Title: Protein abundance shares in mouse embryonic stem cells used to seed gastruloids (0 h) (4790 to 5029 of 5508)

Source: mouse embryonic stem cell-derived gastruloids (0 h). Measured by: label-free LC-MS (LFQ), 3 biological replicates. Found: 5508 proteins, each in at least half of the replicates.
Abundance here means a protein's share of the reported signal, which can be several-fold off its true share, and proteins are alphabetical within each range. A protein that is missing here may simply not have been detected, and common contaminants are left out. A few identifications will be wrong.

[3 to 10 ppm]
gene name	protein
4930453N24Rik	Uncharacterized protein C3orf38 homolog
Abhd11	sn-1-specific diacylglycerol lipase ABHD11
Acd	Adrenocortical dysplasia protein
Acox1	Peroxisomal acyl-coenzyme A oxidase 1
Acsl5	Long-chain-fatty-acid--CoA ligase 5
Acss2	Acetyl-coenzyme A synthetase, cytoplasmic
Adam17	Disintegrin and metalloproteinase domain-containing protein 17
Afap1	Actin filament-associated protein 1
Agpat1	1-acyl-sn-glycerol-3-phosphate acyltransferase alpha
Agpat3	1-acyl-sn-glycerol-3-phosphate acyltransferase gamma
Akr1e2	1,5-anhydro-D-fructose reductase
Aktip	AKT-interacting protein
Alas1	5-aminolevulinate synthase, non-specific, mitochondrial
Alg3	Dol-P-Man:Man(5)GlcNAc(2)-PP-Dol alpha-1,3-mannosyltransferase
Anapc11	Anaphase-promoting complex subunit 11
Ank2	Ankyrin-2
Ankrd46	Ankyrin repeat domain-containing protein 46
Ap4e1	AP-4 complex subunit epsilon-1
Aplf	Aprataxin and PNK-like factor
Arid4a	AT-rich interactive domain-containing protein 4A
Arl6ip4	ADP-ribosylation factor-like protein 6-interacting protein 4
Atg2a	Autophagy-related protein 2 homolog A
Atp11b	Phospholipid-transporting ATPase IF
Atp2c1	Calcium-transporting ATPase type 2C member 1
Atp7a	Copper-transporting ATPase 1
Bckdk	Branched-chain alpha-ketoacid dehydrogenase kinase
Bet1	BET1 homolog
Bod1	Biorientation of chromosomes in cell division protein 1
Bsdc1	BSD domain-containing protein 1
Cactin	Splicing factor Cactin
Ccdc50	Coiled-coil domain-containing protein 50
Ccdc91	Coiled-coil domain-containing protein 91
Ccdc97	Coiled-coil domain-containing protein 97
Ccnk	Cyclin-K
Cdc45	Cell division control protein 45 homolog
Celf2	CUGBP Elav-like family member 2
Cep170b	Centrosomal protein of 170 kDa protein B
Cep85	Centrosomal protein of 85 kDa
Cep97	Centrosomal protein of 97 kDa
Cert1	Ceramide transfer protein
Chchd4	Mitochondrial intermembrane space import and assembly protein 40
Chmp1b2/Chmp1b1	Charged multivesicular body protein 1B2
Clip2	CAP-Gly domain-containing linker protein 2
Clk1	Dual specificity protein kinase CLK1
Col4a1	Collagen alpha-1(IV) chain
Commd6	COMM domain-containing protein 6
Commd7	COMM domain-containing protein 7
Commd8	COMM domain-containing protein 8
Cpt1a	Carnitine O-palmitoyltransferase 1, liver isoform
Ctdnep1	CTD nuclear envelope phosphatase 1
Dapk3	Death-associated protein kinase 3
Ddx59	Probable ATP-dependent RNA helicase DDX59
Dguok	Deoxyguanosine kinase, mitochondrial
Dlg3	Disks large homolog 3
Dmrtc1c2	DMRT-like family C1c2
Dnajb5	DnaJ homolog subfamily B member 5
Dock5	Dedicator of cytokinesis protein 5
Dph2	2-(3-amino-3-carboxypropyl)histidine synthase subunit 2
Dtx2	Probable E3 ubiquitin-protein ligase DTX2
Ears2	Nondiscriminating glutamyl-tRNA synthetase EARS2, mitochondrial
Eef2k	Eukaryotic elongation factor 2 kinase
Efr3a	Protein EFR3 homolog A
Ehbp1	EH domain-binding protein 1
Elmo2	Engulfment and cell motility protein 2
Eme1	Structure-specific endonuclease subunit EME1
Endog	Endonuclease G, mitochondrial
Eng	Endoglin
Entpd6	Ectonucleoside triphosphate diphosphohydrolase 6
Ercc2	General transcription and DNA repair factor IIH helicase subunit XPD
Erlin1	Erlin-1
Exoc6b	Exocyst complex component 6B
Fam118b	Protein FAM118B
Fam177a1	Protein FAM177A1
Fam193a	Protein FAM193A
Fbxo38	F-box only protein 38
Fech	Ferrochelatase, mitochondrial
Fem1b	Protein fem-1 homolog B
Fmnl3	Formin-like protein 3
Fnip1	Folliculin-interacting protein 1
Fuca1	Tissue alpha-L-fucosidase
Fundc1	FUN14 domain-containing protein 1
Fxn	Frataxin, mitochondrial
G2e3	G2/M phase-specific E3 ubiquitin-protein ligase
Gcfc2	Intron Large complex component GCFC2
Gkap1	G kinase-anchoring protein 1
Gla	Alpha-galactosidase A
Gmeb2	Glucocorticoid modulatory element-binding protein 2
Gnai1	Guanine nucleotide-binding protein G(i) subunit alpha-1
Golga7	Golgin subfamily A member 7
Golim4	Golgi integral membrane protein 4
Gopc	Golgi-associated PDZ and coiled-coil motif-containing protein
Gpalpp1	GPALPP motifs-containing protein 1
Gpat4	Glycerol-3-phosphate acyltransferase 4
Gprc5a	Retinoic acid-induced protein 3
Grhl2	Grainyhead-like protein 2 homolog
Gstk1	Glutathione S-transferase kappa 1
Gtf2a1	Transcription initiation factor IIA subunit 1
H2-D1/H2-L	H-2 class I histocompatibility antigen, D-B alpha chain
Hlcs	Biotin--protein ligase
Hpdl	4-hydroxyphenylpyruvate dioxygenase-like protein
Hsdl1	Inactive hydroxysteroid dehydrogenase-like protein 1
Iba57	Iron-sulfur cluster assembly factor IBA57, mitochondrial
Icmt	Protein-S-isoprenylcysteine O-methyltransferase
Ikbkg	NF-kappa-B essential modulator
Isoc2a	Isochorismatase domain-containing protein 2A
Itpr3	Inositol 1,4,5-trisphosphate-gated calcium channel ITPR3
Katnb1	Katanin p80 WD40 repeat-containing subunit B1
Kbtbd4	Kelch repeat and BTB domain-containing protein 4
Kdm5a	Lysine-specific demethylase 5A
Keap1	Kelch-like ECH-associated protein 1
Khdrbs3	KH domain-containing, RNA-binding, signal transduction-associated protein 3
Kifc5b	Kinesin-like protein
Lars2	Probable leucine--tRNA ligase, mitochondrial
Lmtk2	Serine/threonine-protein kinase LMTK2
Lrch1	Leucine-rich repeat and calponin homology domain-containing protein 1
Lsm11	U7 snRNA-associated Sm-like protein LSm11
Ly75	Lymphocyte antigen 75
Lyplal1	Lysophospholipase-like protein 1
Man2c1	Alpha-mannosidase 2C1
Mbip	MAP3K12-binding inhibitory protein 1
Mbnl2/Mbnl1	Muscleblind-like protein 2
Mboat2	Membrane-bound glycerophospholipid O-acyltransferase 2
Mettl14	N(6)-adenosine-methyltransferase non-catalytic subunit METTL14
Mettl27	Methyltransferase like 27
Mgst3	Glutathione S-transferase 3, mitochondrial
Mmgt1	ER membrane protein complex subunit 5
Mob3a	MOB kinase activator 3A
Mpdz	Multiple PDZ domain protein
Mrgbp	MRG/MORF4L-binding protein
Mrpl55	Large ribosomal subunit protein mL55
Msantd2	Myb/SANT-like DNA-binding domain-containing protein 2
Mtss1	Protein MTSS 1
Mxra7	Matrix-remodeling-associated protein 7
Nabp2	SOSS complex subunit B1
Nadk	NAD kinase
Nbr1	Next to BRCA1 gene 1 protein
Necap2	Adaptin ear-binding coat-associated protein 2
Nemp1	Nuclear envelope integral membrane protein 1
Nfyb	Nuclear transcription factor Y subunit beta
Nid1	Nidogen-1
Nmi	N-myc-interactor
Npat	Protein NPAT
Nqo2	Ribosyldihydronicotinamide dehydrogenase [quinone]
Nsl1	Kinetochore-associated protein NSL1 homolog
Nudt1	Oxidized purine nucleoside triphosphate hydrolase
Nudt3	Diphosphoinositol polyphosphate phosphohydrolase 1
Odc1	Ornithine decarboxylase
Ofd1	Centriole and centriolar satellite protein OFD1
Ogfod1	Prolyl 3-hydroxylase OGFOD1
Osbpl8	Oxysterol-binding protein-related protein 8
Otulin	Ubiquitin thioesterase otulin
Pacsin3	Protein kinase C and casein kinase II substrate protein 3
Pank4	4'-phosphopantetheine phosphatase
Pde6d	Retinal rod rhodopsin-sensitive cGMP 3',5'-cyclic phosphodiesterase subunit delta
Pdlim2	PDZ and LIM domain protein 2
Pdrg1	p53 and DNA damage-regulated protein 1
Pdzd4	PDZ domain-containing protein 4
Pex12	Peroxisome assembly protein 12
Pgm2l1	Glucose 1,6-bisphosphate synthase
Pi4k2a	Phosphatidylinositol 4-kinase type 2-alpha
Pigk	GPI-anchor transamidase
Plscr1	Phospholipid scramblase 1
Pnkd	Paroxysmal nonkinesiogenic dyskinesia
Pofut2	GDP-fucose protein O-fucosyltransferase 2
Polr3h	DNA-directed RNA polymerase III subunit RPC8
Pop5	Ribonuclease P/MRP protein subunit POP5
Ppp1r13l	RelA-associated inhibitor
Ppp4r4	Serine/threonine-protein phosphatase 4 regulatory subunit 4
Ppt2	Lysosomal thioesterase PPT2
Prdm10	PR domain zinc finger protein 10
Prepl	Prolyl endopeptidase-like
Prkacb	cAMP-dependent protein kinase catalytic subunit beta
Prkd2	Serine/threonine-protein kinase D2
Prom1	Prominin-1
Pter	N-acetyltaurine hydrolase
Ptgfrn	Prostaglandin F2 receptor negative regulator
Ptgr2	Prostaglandin reductase 2
Ptov1	Prostate tumor-overexpressed gene 1 protein homolog
Rab31	Ras-related protein Rab-31
Rabl6	Rab-like protein 6
Rasal2	RAS protein activator like 2
Rbm45	RNA-binding protein 45
Rcbtb2	RCC1 and BTB domain-containing protein 2
Rcor1	REST corepressor 1
Rnaset2b/Rnaset2a	Ribonuclease T2-B
Rnf181	E3 ubiquitin-protein ligase RNF181
Rps6ka6	Ribosomal protein S6 kinase alpha-6
Rpusd4	Pseudouridylate synthase RPUSD4, mitochondrial
Rsbn1l	Round spermatid basic protein 1-like
Sec61a2	Protein transport protein Sec61 subunit alpha isoform 2
Sesn2	Sestrin-2
Sh3bgrl2	SH3 domain-binding glutamic acid-rich-like protein 2
Sipa1l2	Signal-induced proliferation-associated 1-like protein 2
Slc12a9	Solute carrier family 12 member 9
Slc25a32	Solute carrier family 25 member 32
Slc35a1	CMP-sialic acid transporter
Slc44a2	Choline transporter-like protein 2
Slc7a7	Y+L amino acid transporter 1
Smpdl3b	Acid sphingomyelinase-like phosphodiesterase 3b
Snrnp27	U4/U6.U5 small nuclear ribonucleoprotein 27 kDa protein
Sp2	Transcription factor Sp2
Spg11	Spatacsin
Stk3	Serine/threonine-protein kinase 3
Strada	STE20-related kinase adapter protein alpha
Stx4	Syntaxin-4
Taf1a	TATA box-binding protein-associated factor RNA polymerase I subunit A
Taf8	Transcription initiation factor TFIID subunit 8
Tbc1d1	TBC1 domain family member 1
Tbcel	Tubulin-specific chaperone cofactor E-like protein
Terf2ip	Telomeric repeat-binding factor 2-interacting protein 1
Tfap2c	Transcription factor AP-2 gamma
Thap12	52 kDa repressor of the inhibitor of the protein kinase
Timm21	Mitochondrial import inner membrane translocase subunit Tim21
Tmem237	Transmembrane protein 237
Tnip1	TNFAIP3-interacting protein 1
Tnrc6c	Trinucleotide repeat-containing gene 6C protein
Tor1a	Torsin-1A
Tprkb	EKC/KEOPS complex subunit Tprkb
Traf6	TNF receptor-associated factor 6
Tspan9	Tetraspanin-9
Ttc3	E3 ubiquitin-protein ligase TTC3
Txn2	Thioredoxin, mitochondrial
Ubtd2/Ubtd1	Ubiquitin domain-containing protein 2
Ubxn6	UBX domain-containing protein 6
Urah	5-hydroxyisourate hydrolase
Usp11	Ubiquitin carboxyl-terminal hydrolase 11
Vps33a	Vacuolar protein sorting-associated protein 33A
Wrap53	Telomerase Cajal body protein 1
Ydjc	Carbohydrate deacetylase
Zbtb10	Zinc finger and BTB domain containing 10
Zc3h10	Zinc finger CCCH domain-containing protein 10
Zc3hav1	Zinc finger CCCH-type antiviral protein 1
Zfp292	Zinc finger protein 292
Zfp384	Zinc finger protein 384
Zfp989	Zinc finger protein 989
Zfx	Zinc finger X-chromosomal protein
Zmym3	Zinc finger MYM-type protein 3
Znf296	Zinc finger protein 296
Znf346	Zinc finger protein 346
Znf655	Zinc finger protein 655